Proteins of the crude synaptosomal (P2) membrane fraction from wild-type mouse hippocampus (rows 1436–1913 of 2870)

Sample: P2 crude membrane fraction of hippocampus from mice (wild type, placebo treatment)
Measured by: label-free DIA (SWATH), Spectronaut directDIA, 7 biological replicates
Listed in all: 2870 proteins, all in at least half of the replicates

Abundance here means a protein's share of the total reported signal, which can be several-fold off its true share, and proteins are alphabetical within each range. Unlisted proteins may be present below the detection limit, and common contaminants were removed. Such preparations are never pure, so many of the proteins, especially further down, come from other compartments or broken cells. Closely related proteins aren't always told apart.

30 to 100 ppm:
Abcb7 [Q61102]  known location: mitochondrion
Acad8 [Q9D7B6]  known location: mitochondrion
Acads [Q07417]  known location: mitochondrion
Acot11 [Q8VHQ9]  known location: mitochondrion and cytoplasm
Acox1 [Q9R0H0]  known location: peroxisome
Acp2 [P24638]  known location: lysosome
Acp6 [Q8BP40]  known location: mitochondrion
Acsl3 [Q9CZW4]  known location: mitochondrion and peroxisome
Acss1 [Q99NB1]  known location: mitochondrion
Acss2 [Q9QXG4]  known location: cytoplasm and cytosol
Actr1a [P61164]  known location: cytoplasm and cytoskeleton
Adam10 [O35598]  known location: cell membrane and Golgi
Adcyap1r1 [P70205]  known location: cell membrane
Adgrb2 [Q8CGM1]  known location: cell membrane and secreted
Adk [P55264]  known location: nucleus and cytoplasm
Adss1 [P28650]  known location: cytoplasm and membrane
Agpat3 [Q9D517]  known location: endoplasmic reticulum and nucleus
Aip [O08915]  known location: cytoplasm
Ajm1 [A2AJA9]  known location: apical cell membrane and cell projection
Ak2 [Q9WTP6]  known location: mitochondrion
Akr7a2 [Q8CG76]  known location: mitochondrion and Golgi
Aldh1a1 [P24549]  known location: cytoplasm and cytosol
Aldh4a1 [Q8CHT0]  known location: mitochondrion
Ank3 [G5E8K5]  known location: cytoplasm and cytoskeleton
App [P12023]  known location: cell membrane and membrane
Appl1 [Q8K3H0]  known location: early endosome membrane and nucleus
Arhgap39 [P59281]  known location: nucleus
Arhgef6 [Q8K4I3]  known location: cell projection and lamellipodium
Arhgef7 [Q9ES28]  known location: cell junction and focal adhesion
Arl2 [Q9D0J4]  known location: mitochondrion and cytoplasm
Arrb1 [Q8BWG8]  known location: cytoplasm and nucleus
Aspa [Q8R3P0]  known location: cytoplasm and nucleus
Atcay [Q8BHE3]  known location: cell projection and axon
Atg7 [Q9D906]  known location: cytoplasm and preautophagosomal structure
Atp6v1g1 [Q9CR51]  known location: apical cell membrane
Atp9a [O70228]  known location: early endosome membrane and recycling endosome membrane
Atxn2l [Q7TQH0]  known location: membrane and cytoplasm
Avl9 [Q80U56]  known location: recycling endosome and membrane
Bcas3 [Q8CCN5]  known location: nucleus and cytoplasm
Begain [Q68EF6]  known location: cytoplasm and membrane
Bles03 [Q8VD62]
Blvrb [Q923D2]  known location: cytoplasm
Bmerb1 [Q8R1Y2]
Brk1 [Q91VR8]  known location: cytoplasm and cytoskeleton
Brsk1 [Q5RJI5]  known location: cytoplasm and nucleus
Brsk2 [Q69Z98]  known location: cytoplasm and cytoskeleton
C1qb [P14106]  known location: secreted and cell surface
Cacna1e [Q61290]  known location: membrane
Camk4 [P08414]  known location: cytoplasm and nucleus
Capn5 [O08688]
Carmil2 [Q3V3V9]  known location: cytoplasm and cytoskeleton
Ccny [Q8BGU5]  known location: cell membrane
Cd38 [P56528]  known location: membrane
Cdkl5 [Q3UTQ8]  known location: nucleus and cytoplasm
Celf2 [Q9Z0H4]  known location: nucleus and cytoplasm
Cfl2 [P45591]  known location: nucleus and cytoplasm
Chchd2 [Q9D1L0]  known location: nucleus and mitochondrion
Chp1 [P61022]  known location: nucleus and cytoplasm
Ckap4 [Q8BMK4]  known location: endoplasmic reticulum and cell membrane
Clasp2 [Q8BRT1]  known location: cytoplasm and cytoskeleton
Clip2 [Q9Z0H8]  known location: cytoplasm and cytoskeleton
Clpp [O88696]  known location: mitochondrion
Clstn1 [Q9EPL2]  known location: postsynaptic cell membrane and endoplasmic reticulum
Cmpk2 [Q3U5Q7]  known location: mitochondrion
Cnpy2 [Q9QXT0]  known location: endoplasmic reticulum
Coa3 [Q9D2R6]  known location: mitochondrion
Coa7 [Q921H9]  known location: mitochondrion
Coasy [Q9DBL7]  known location: cytoplasm and mitochondrion
Copa [Q8CIE6]  known location: cytoplasm and Golgi
Copb1 [Q9JIF7]  known location: cytoplasm and Golgi
Cops3 [O88543]  known location: cytoplasm and nucleus
Cops6 [O88545]  known location: cytoplasm and nucleus
Coq7 [P97478]  known location: mitochondrion
Coq8a [Q60936]  known location: mitochondrion
Cplx1 [P63040]  known location: cytoplasm and cytosol
Cpne2 [P59108]  known location: cytoplasm and nucleus
Cpt1c [Q8BGD5]  known location: synapse and cell projection
Crkl [P47941]
Cryab [P23927]  known location: cytoplasm and cytosol
Cryz [P47199]  known location: cytoplasm
Csde1 [Q91W50]  known location: cytoplasm and stress granule
Csnk1a1 [Q8BK63]  known location: cytoplasm and cytoskeleton
Ctnna1 [P26231]  known location: cytoplasm and cytoskeleton
Ctnnd1 [P30999]  known location: cell junction and adherens junction
Ctsb [P10605]  known location: lysosome and melanosome
Cul2 [Q9D4H8]  known location: nucleus
Cul5 [Q9D5V5]  known location: nucleus
Cyb5a [P56395]  known location: endoplasmic reticulum and microsome membrane
Cyp46a1 [Q9WVK8]  known location: endoplasmic reticulum and microsome membrane
Cyria [Q8BHZ0]  known location: membrane
Dagla [Q6WQJ1]  known location: cell membrane and cell projection
Dars2 [Q8BIP0]  known location: mitochondrion
Dctn4 [Q8CBY8]  known location: cytoplasm and cytoskeleton
Ddah2 [Q99LD8]  known location: cytoplasm and mitochondrion
Ddt [O35215]  known location: cytoplasm
Dgke [Q9R1C6]  known location: membrane and cytoplasm
Dguok [Q9QX60]  known location: mitochondrion and cytoplasm
Dhodh [O35435]  known location: mitochondrion
Dhrs4 [Q99LB2]  known location: peroxisome
Diaph1 [O08808]  known location: cell membrane and cell projection
Diras1 [Q91Z61]  known location: cell membrane
Dlgap2 [Q8BJ42]  known location: cell membrane and postsynaptic density
Dlgap4 [B1AZP2]  known location: membrane
Dnaja2 [Q9QYJ0]  known location: membrane
Dnajc3 [Q91YW3]  known location: endoplasmic reticulum
Dnpep [Q9Z2W0]  known location: cytoplasm
Doc2a [Q7TNF0]  known location: cytoplasmic vesicle and secretory vesicle
Dpm1 [O70152]  known location: endoplasmic reticulum
Dpp3 [Q99KK7]  known location: cytoplasm and cytosol
Dtna [Q9D2N4]  known location: cytoplasm and synapse
Dtymk [P97930]
Eef1d [P57776]  known location: nucleus
Efr3a [Q8BG67]  known location: cell membrane and cytoplasm
Eif1 [P48024]  known location: cytoplasm
Eif2s1 [Q6ZWX6]  known location: cytoplasm and stress granule
Eif3f [Q9DCH4]  known location: cytoplasm
Eif4g2 [Q62448]
Eif5 [P59325]  known location: cytoplasm
Eif5a [P63242]  known location: cytoplasm and nucleus
Eipr1 [Q8K0G5]  known location: Golgi
Elavl2/Elavl4 [Q60899]
Elavl3 [Q60900]
Emb [P21995]  known location: cell membrane and synapse
Emc2 [Q9CRD2]  known location: endoplasmic reticulum
Emc3 [Q99KI3]  known location: endoplasmic reticulum
Emd [O08579]  known location: nucleus
Enpp6 [Q8BGN3]  known location: cell membrane
Ephx1 [Q9D379]  known location: microsome membrane and endoplasmic reticulum
Epn2 [Q8CHU3]  known location: cytoplasm
Ermp1 [Q3UVK0]  known location: endoplasmic reticulum
Erp44 [Q9D1Q6]  known location: endoplasmic reticulum
Esd [Q9R0P3]  known location: cytoplasm and cytoplasmic vesicle
Etf1 [Q8BWY3]  known location: cytoplasm
Ethe1 [Q9DCM0]  known location: cytoplasm and nucleus
Ewsr1 [Q61545]  known location: nucleus and cytoplasm
Exoc2 [Q9D4H1]  known location: midbody and midbody ring
Exoc4 [O35382]  known location: midbody and midbody ring
Exoc7 [O35250]  known location: cytoplasm and cytosol
Extl2 [Q9ES89]  known location: endoplasmic reticulum
Faah [O08914]  known location: endoplasmic reticulum and Golgi
Faim2 [Q8K097]  known location: cell membrane and membrane raft
Fam120c [Q8C3F2]
Fam131b [Q3TY60]
Fam162a [Q9D6U8]  known location: mitochondrion
Fam171a2 [A2A699]  known location: membrane
Fam171b [Q14CH0]  known location: cytoplasmic granule and membrane
Farsa [Q8C0C7]  known location: cytoplasm
Fbxo41 [Q6NS60]
Fhl1 [P97447]  known location: cytoplasm and nucleus
Fibp [Q9JI19]  known location: nucleus and endomembrane system
Fkbp4 [P30416]  known location: cytoplasm and cytosol
Frrs1l [B1AXV0]  known location: cell membrane and synapse
Fxr1 [Q61584]  known location: cytoplasm and cytoplasmic ribonucleoprotein granule
G3bp2 [P97379]  known location: cytoplasm and stress granule
G6pdx [Q00612]  known location: cytoplasm and cytosol
Gabra3 [P26049]  known location: postsynaptic cell membrane and cell membrane
Gabra5 [Q8BHJ7]  known location: postsynaptic cell membrane and cell membrane
Gabrb2 [P63137]  known location: postsynaptic cell membrane and cell membrane
Gart [Q64737]
Gatd1 [Q8BFQ8]  known location: secreted and early endosome
Gfer [P56213]  known location: mitochondrion
Gfm1 [Q8K0D5]  known location: mitochondrion
Gga3 [Q8BMI3]  known location: Golgi and endosome membrane
Glg1 [Q61543]  known location: cell membrane and Golgi
Glrx [Q9QUH0]  known location: cytoplasm
Glrx3 [Q9CQM9]  known location: cytoplasm and cytosol
Gmpr [Q9DCZ1]
Gnb2 [P62880]  known location: cytoplasm and perinuclear region
Gnpda1 [O88958]  known location: cytoplasm
Grm3 [Q9QYS2]  known location: cell membrane
Grm7 [Q68ED2]  known location: cell membrane
Gspt1 [Q8R050]
Gstk1 [Q9DCM2]  known location: mitochondrion
Gstz1 [Q9WVL0]  known location: cytoplasm
Hars1 [Q61035]  known location: cytoplasm
Hax1 [O35387]  known location: mitochondrion and endoplasmic reticulum
Hccs [P53702]  known location: mitochondrion and membrane
Hcn2 [O88703]  known location: cell membrane
Hdac11 [Q91WA3]  known location: nucleus
Hip1r [Q9JKY5]  known location: cytoplasm and perinuclear region
Hmgb1 [P63158]  known location: nucleus and cytoplasm
Hmgcl [P38060]  known location: mitochondrion and peroxisome
Hnrnpab [Q99020]  known location: nucleus and cytoplasm
Hnrnpc [Q9Z204]  known location: nucleus
Hnrnph1/Hnrnph2 [O35737]  known location: nucleus and nucleoplasm
Hnrnpl [Q8R081]  known location: nucleus and nucleoplasm
Hook3 [Q8BUK6]  known location: cytoplasm and cytoskeleton
Htra2 [Q9JIY5]  known location: mitochondrion
Iars1 [Q8BU30]  known location: cytoplasm and cytosol
Igsf21 [Q7TNR6]  known location: postsynaptic cell membrane
Il1rap [Q61730]  known location: cell membrane and secreted
Ildr2 [B5TVM2]  known location: endoplasmic reticulum and cell junction
Impdh2 [P24547]  known location: cytoplasm and nucleus
Inpp1 [P49442]
Ipo5 [Q8BKC5]  known location: cytoplasm and nucleus
Ipo7 [Q9EPL8]  known location: cytoplasm and nucleus
Irgq [Q8VIM9]  known location: lysosome and cytoplasmic vesicle
Isca1 [Q9D924]  known location: mitochondrion
Islr2 [Q5RKR3]  known location: cell membrane
Ist1 [Q9CX00]  known location: cytoplasmic vesicle and cytoplasm
Itgav [P43406]  known location: cell membrane and cell junction
Kars1 [Q99MN1]  known location: cytoplasm and cytosol
Kcna4 [Q61423]  known location: cell membrane and cell projection
Kcnc1 [P15388]  known location: cell membrane and cell projection
Kcnd2 [Q9Z0V2]  known location: cell membrane and cell projection
Kcnd3 [Q9Z0V1]  known location: cell membrane and sarcolemma
Kcnj4 [P52189]  known location: cell membrane and postsynaptic cell membrane
Kcnj6 [P48542]  known location: membrane
Kctd16 [Q5DTY9]  known location: presynaptic cell membrane and postsynaptic cell membrane
Kiaa1549 [Q68FD9]  known location: membrane and cell projection
Kif1a [P33173]  known location: cytoplasm and cytoskeleton
Klc1 [O88447]  known location: cell projection and growth cone
Klc2 [O88448]  known location: cytoplasm and cytoskeleton
Kpna3 [O35344]  known location: cytoplasm and nucleus
Kyat3 [Q71RI9]
L2hgdh [Q91YP0]  known location: mitochondrion
Lamp1 [P11438]  known location: lysosome and endosome membrane
Lcmt1 [A2RTH5]
Lman1 [Q9D0F3]  known location: endoplasmic reticulum and Golgi
Lman2 [Q9DBH5]  known location: Golgi
Lnpk [Q7TQ95]  known location: endoplasmic reticulum
Lrrc47 [Q505F5]
Lyrm4 [Q8K215]  known location: mitochondrion and nucleus
Lztfl1 [Q9JHQ5]  known location: cytoplasm
Macf1 [Q9QXZ0]  known location: cytoplasm and cytoskeleton
Magi2 [Q9WVQ1]  known location: cytoplasm and late endosome
Map2 [P20357]  known location: cytoplasm and cytoskeleton
Map2k4 [P47809]  known location: cytoplasm and nucleus
Map2k6 [P70236]  known location: nucleus and cytoplasm
Map7 [O88735]  known location: cytoplasm and perinuclear region
Mapk10/Mapk9 [Q61831]  known location: cytoplasm and membrane
Mark2 [Q05512]  known location: cell membrane and lateral cell membrane
Mblac2 [Q8BL86]  known location: endoplasmic reticulum and cell membrane
Mccc1 [Q99MR8]  known location: mitochondrion
Me2 [Q99KE1]  known location: mitochondrion
Mecr [Q9DCS3]  known location: mitochondrion
Mertk/Axl [Q60805]  known location: cell membrane
Mesd [Q9ERE7]  known location: endoplasmic reticulum
Mfsd4a [Q6PDC8]  known location: membrane
Mfsd6 [Q8CBH5]  known location: membrane
Micu1 [Q8VCX5]  known location: mitochondrion
Mlec [Q6ZQI3]  known location: endoplasmic reticulum
Mlycd [Q99J39]  known location: cytoplasm and mitochondrion
Mogs [Q80UM7]  known location: endoplasmic reticulum
Mpi [Q924M7]  known location: cytoplasm
Mpp1 [P70290]  known location: cell membrane and cell projection
Mpp3 [O88910]  known location: apical cell membrane and cell membrane
Mrpl45 [Q9D0Q7]  known location: mitochondrion
Mrps22 [Q9CXW2]  known location: mitochondrion
Mrrf [Q9D6S7]  known location: mitochondrion
Mtfr1l [Q9CWE0]  known location: mitochondrion
Mtmr1 [Q9Z2C4]  known location: cell membrane and cytoplasm
Myo1d [Q5SYD0]  known location: cytoplasm and perikaryon
Myo6 [Q64331]  known location: Golgi and nucleus
Naa15 [Q80UM3]  known location: cytoplasm and nucleus
Naca [Q60817]  known location: cytoplasm and nucleus
Nars2 [Q8BGV0]  known location: mitochondrion
Ncln [Q8VCM8]  known location: endoplasmic reticulum
Ncstn [P57716]  known location: membrane and cytoplasmic vesicle membrane
Ndel1 [Q9ERR1]  known location: cytoplasm and cytoskeleton
Ndufaf2 [Q59J78]  known location: mitochondrion
Ndufaf3 [Q9JKL4]  known location: nucleus and mitochondrion
Ndufaf4 [Q9D1H6]  known location: mitochondrion and membrane
Necab2 [Q91ZP9]  known location: cytoplasm and cell projection
Nedd4l [Q8CFI0]  known location: cytoplasm and Golgi
Nell2 [Q61220]  known location: secreted
Ngef [Q8CHT1]  known location: cytoplasm and membrane
Nif3l1 [Q9EQ80]  known location: cytoplasm and nucleus
Nlgn1 [Q99K10]  known location: cell membrane and postsynaptic density
Nln [Q91YP2]  known location: mitochondrion and cytoplasm
Nmt1 [O70310]  known location: cytoplasm and cytosol
Nsfl1c [Q9CZ44]  known location: nucleus and Golgi
Nt5c [Q9JM14]  known location: cytoplasm
Nt5m [Q8VCE6]  known location: mitochondrion
Ntng1 [Q8R4G0]  known location: cell membrane
Ntng2 [Q8R4F1]  known location: cell membrane
Ntrk3 [Q6VNS1]  known location: membrane
Osbpl1a [Q91XL9]  known location: late endosome
P2ry12 [Q9CPV9]  known location: cell membrane
Pacsin2 [Q9WVE8]  known location: cytoplasm and cytoskeleton
Pafah1b3 [Q61205]  known location: cytoplasm
Pak2 [Q8CIN4]  known location: cytoplasm and nucleus
Pcdh10 [Q925I8]
Pcdh9 [A0A0A6YY09]
Pclo [Q9QYX7]  known location: presynaptic active zone
Pdia4 [P08003]  known location: endoplasmic reticulum and melanosome
Pdp1 [Q3UV70]  known location: mitochondrion
Pef1 [Q8BFY6]  known location: cytoplasm and endoplasmic reticulum
Pgbd5 [D3YZI9]  known location: nucleus
Pgp [Q8CHP8]
Pgrmc2 [Q80UU9]  known location: membrane and nucleus
Pgs1 [Q8BHF7]  known location: mitochondrion
Phyhip [Q8K0S0]
Pip4k2a [O70172]  known location: cell membrane and nucleus
Pitpnc1 [Q8K4R4]  known location: cytoplasm and nucleus
Pitpnm1 [O35954]  known location: cytoplasm and Golgi
Plch2 [A2AP18]  known location: cytoplasm and cell membrane
Plgrkt [Q9D3P8]  known location: cell membrane
Plscr3 [Q9JIZ9]  known location: mitochondrion and nucleus
Plxna1 [P70206]  known location: cell membrane
Plxna4 [Q80UG2]  known location: cell membrane
Pmpcb [Q9CXT8]  known location: mitochondrion
Poldip2 [Q91VA6]  known location: mitochondrion and nucleus
Pomgnt2 [Q8BW41]  known location: endoplasmic reticulum
Ppfia2 [Q8BSS9]  known location: cytoplasm and cell surface
Ppp1r9a [H3BKQ7]
Ppp2r5a [Q6PD03]  known location: cytoplasm and nucleus
Ppp5c [Q60676]  known location: nucleus and cytoplasm
Ppt1 [O88531]  known location: lysosome and secreted
Prep [Q9QUR6]  known location: cytoplasm
Prkacb [P68181]  known location: cytoplasm and cell membrane
Prkag2 [Q91WG5]
Prmt1 [Q9JIF0]  known location: nucleus and nucleoplasm
Prmt8 [Q6PAK3]  known location: cell membrane
Prpsap2 [Q8R574]
Psap [Q61207]  known location: secreted and lysosome
Psd [Q5DTT2]  known location: cell membrane and cell projection
Psmc1 [P62192]  known location: cytoplasm and nucleus
Psmc3 [O88685]  known location: cytoplasm and nucleus
Psmd1 [Q3TXS7]
Psmd13 [Q9WVJ2]
Psmd2 [Q8VDM4]
Psmd3 [P14685]
Psmd5 [Q8BJY1]
Psmd6 [Q99JI4]
Psmd9 [Q9CR00]
Psph [Q99LS3]  known location: cytoplasm and cytosol
Ptges2 [Q8BWM0]  known location: Golgi and nucleus
Ptges3 [Q9R0Q7]  known location: cytoplasm
Ptp4a2 [O70274]  known location: cell membrane and early endosome
Ptpmt1 [Q66GT5]  known location: mitochondrion
Ptpn5 [P54830]  known location: endoplasmic reticulum and cytoplasm
Ptpn9 [O35239]  known location: cytoplasm
Ptprg [Q05909]  known location: membrane
Ptprn2 [P80560]  known location: cytoplasmic vesicle and secretory vesicle membrane
Purb [O35295]  known location: nucleus
Qki [Q9QYS9]  known location: cytoplasm and nucleus
Rab12 [P35283]  known location: recycling endosome membrane and lysosome
Rab27a [Q9ERI2]  known location: membrane and melanosome
Rab27b [Q99P58]  known location: membrane and late endosome
Rab30 [Q923S9]  known location: membrane and Golgi
Rab33a/Rab33b [P97950]  known location: cell membrane
Rab3b [Q9CZT8]  known location: cell membrane and Golgi
Rab8b [P61028]  known location: cell membrane and cytoplasmic vesicle
Rabep1 [O35551]  known location: cytoplasm and early endosome
Rabgap1 [A2AWA9]  known location: cytoplasm and cytosol
Rabl6 [Q5U3K5]  known location: nucleus and cytoplasm
Ralb [Q9JIW9]  known location: cell membrane and midbody
Ranbp1 [P34022]
Rap2c/Rap2a [Q8BU31]  known location: cytoplasm and recycling endosome membrane
Rasgrf2 [P70392]  known location: cytoplasm and cell membrane
Rbmx/Rbmxl1 [Q9WV02]  known location: nucleus
Rbsn [Q80Y56]  known location: cell membrane and early endosome membrane
Rftn2 [Q8CHX7]  known location: cell membrane
Rgs14 [P97492]  known location: nucleus and pml body
Rheb [Q921J2]  known location: endomembrane system and lysosome
Rimbp2 [Q80U40]  known location: cell membrane and synapse
Rin1 [Q921Q7]  known location: cytoplasm and membrane
Rmdn3 [Q3UJU9]  known location: mitochondrion and cytoplasm
Rmnd1 [Q8CI78]  known location: mitochondrion
Rnf214 [Q8BFU3]
Rp2 [Q9EPK2]  known location: cell membrane and cell projection
Rpl10/Rpl10l [Q6ZWV3]  known location: cytoplasm
Rpl28 [P41105]  known location: cytoplasm
Rpl30 [P62889]  known location: cytoplasm
Rpn2 [Q9DBG6]  known location: endoplasmic reticulum
Rps21 [Q9CQR2]  known location: cytoplasm and cytosol
Rraga/Rragb [Q80X95]  known location: cytoplasm and nucleus
Rtn4ip1 [Q924D0]  known location: mitochondrion
Rtn4rl2 [Q7M6Z0]  known location: cell membrane and membrane raft
RTRAF [Q9CQE8]  known location: nucleus and cytoplasm
Rundc3a [O08576]
Ruvbl2 [Q9WTM5]  known location: nucleus and nucleoplasm
Rwdd1 [Q9CQK7]
Scarb2 [O35114]  known location: lysosome
Scn1b [P97952]  known location: cell membrane and perikaryon
Scrn3 [Q3TMH2]
Sdr39u1 [Q5M8N4]
Sec14l2 [Q99J08]  known location: cytoplasm and nucleus
Sec24c [A0A286YDI8]
Sec31a [Q3UPL0]  known location: cytoplasm and cytoplasmic vesicle
Selenbp2/Selenbp1 [Q63836]  known location: nucleus and cytoplasm
Serpinb6 [Q60854]  known location: cytoplasm
Setd7 [Q8VHL1]  known location: nucleus and chromosome
Sez6l2 [Q4V9Z5]  known location: cell membrane and endoplasmic reticulum
Sh3bgrl2 [Q8BG73]  known location: nucleus
Shank1 [D3YZU1]  known location: cytoplasm and synapse
Shank3 [Q4ACU6]  known location: cytoplasm and synapse
Shisa4 [Q8CA71]  known location: membrane
Shmt2 [Q9CZN7]  known location: mitochondrion and cytoplasm
Skt [A2AQ25]  known location: cytoplasm and cytoskeleton
Slc17a6 [Q8BLE7]  known location: cytoplasmic vesicle and secretory vesicle
Slc22a23 [Q3UHH2]  known location: membrane
Slc25a10 [Q9QZD8]  known location: mitochondrion
Slc25a25 [A2ASZ8]  known location: mitochondrion
Slc25a46 [Q9CQS4]  known location: mitochondrion
Slc27a4 [Q91VE0]  known location: endoplasmic reticulum
Slc30a1 [Q60738]  known location: cell membrane and basolateral cell membrane
Slc30a9 [Q5IRJ6]  known location: mitochondrion and nucleus
Slc39a12 [Q5FWH7]  known location: membrane
Slc39a6 [Q8C145]  known location: cell membrane and cell projection
Slc44a2 [Q8BY89]  known location: cell membrane and mitochondrion
Slc4a7 [Q8BTY2]  known location: basolateral cell membrane and apical cell membrane
Slc4a8 [Q8JZR6]  known location: cell membrane and apical cell membrane
Slc9a6 [A1L3P4]  known location: endosome membrane and recycling endosome membrane
Slc9a7 [Q8BLV3]  known location: Golgi and recycling endosome membrane
Slitrk1 [Q810C1]  known location: membrane and secreted
Slmap [Q3URD3]  known location: cell membrane and sarcolemma
Sms [P97355]
Snx1 [Q9WV80]  known location: endosome membrane and Golgi
Snx2 [Q9CWK8]  known location: early endosome membrane and cell projection
Snx27 [Q3UHD6]  known location: early endosome membrane and cytoplasm
Sorcs2 [Q9EPR5]  known location: cell membrane and cell projection
Spata2l [Q8BNN1]
Spcs2 [Q9CYN2]  known location: endoplasmic reticulum
Spg7 [Q3ULF4]  known location: mitochondrion
Spr [Q64105]  known location: cytoplasm
Sptb [P15508]  known location: cytoplasm and cytoskeleton
Stat5b/Stat5a [P42232]  known location: cytoplasm and nucleus
Stom [P54116]  known location: cell membrane and cytoplasm
Stoml2 [Q99JB2]  known location: cell membrane and mitochondrion
Strap [Q9Z1Z2]  known location: cytoplasm and nucleus
Strip1/Strip2 [Q8C079]  known location: cytoplasm
Strn4 [P58404]  known location: cytoplasm and membrane
Stt3b [Q3TDQ1]  known location: endoplasmic reticulum
Stub1 [Q9WUD1]  known location: cytoplasm and nucleus
Stx8 [O88983]  known location: membrane
Stxbp3 [Q60770]  known location: cytoplasm and cytosol
Sult4a1 [P63046]  known location: cytoplasm
Suox [Q8R086]  known location: mitochondrion
Surf4 [Q64310]  known location: endoplasmic reticulum and Golgi
Syn3 [Q8JZP2]  known location: cytoplasmic vesicle and secretory vesicle
Syt2 [P46097]  known location: cytoplasmic vesicle and secretory vesicle
Tamm41 [Q3TUH1]  known location: mitochondrion
Tapt1 [Q4VBD2]  known location: cytoplasm and cytoskeleton
Tardbp [Q921F2]  known location: nucleus and cytoplasm
Tars2 [Q3UQ84]  known location: mitochondrion
Tbc1d24 [Q3UUG6]  known location: cell membrane and cytoplasm
Tbcb [Q9D1E6]  known location: cytoplasm and cytoskeleton
Tbce [Q8CIV8]  known location: cytoplasm and cytoskeleton
Tf [Q921I1]  known location: secreted
Them6 [Q80ZW2]  known location: secreted
Thnsl1 [Q8BH55]
Thop1 [Q8C1A5]  known location: cytoplasm
Timm10b [Q9WV96]  known location: mitochondrion
Timm23 [Q9WTQ8]  known location: mitochondrion
Tmem132b [F7BAB2]
Tnks1bp1 [P58871]  known location: nucleus and cytoplasm
Tomm34 [Q9CYG7]  known location: cytoplasm and mitochondrion
Tpd52 [Q62393]
Tpp2 [Q64514]  known location: cytoplasm and nucleus
Trappc4 [Q9ES56]  known location: postsynaptic cell membrane and Golgi
Trim2 [Q9ESN6]  known location: cytoplasm
Tsn [Q62348]  known location: cytoplasm and nucleus
Tspan2 [Q922J6]  known location: membrane
Tspan7 [Q62283]  known location: membrane
Ttc19 [Q8CC21]  known location: mitochondrion
Ttyh3 [Q6P5F7]  known location: cell membrane
Tubb6 [Q922F4]  known location: cytoplasm and cytoskeleton
Tubg2/Tubg1 [Q8VCK3]  known location: cytoplasm and cytoskeleton
Txndc5 [Q91W90]  known location: endoplasmic reticulum
Txnrd1 [Q9JMH6]  known location: cytoplasm
Uba5 [Q8VE47]  known location: cytoplasm and nucleus
Ube2k [P61087]  known location: cytoplasm
Uchl3/Uchl4 [Q9JKB1]  known location: cytoplasm
Ufd1 [P70362]  known location: nucleus and cytoplasm
Ufl1 [Q8CCJ3]  known location: endoplasmic reticulum and cytoplasm
Uso1 [Q9Z1Z0]  known location: cytoplasm and cytosol
Vamp7 [P70280]  known location: cytoplasmic vesicle and secretory vesicle membrane
Vcam1 [P29533]  known location: cell membrane and secreted
Vcan [Q62059]  known location: secreted and extracellular space
Vim [P20152]  known location: cytoplasm and cytoskeleton
Vps28 [Q9D1C8]  known location: cell membrane and late endosome membrane
Vps29 [Q9QZ88]  known location: cytoplasm and membrane
Wars1 [P32921]  known location: cytoplasm
Wdr77 [Q99J09]  known location: nucleus and cytoplasm
Wipi2 [Q80W47]  known location: preautophagosomal structure membrane
Xpnpep1 [Q6P1B1]  known location: cytoplasm and cytosol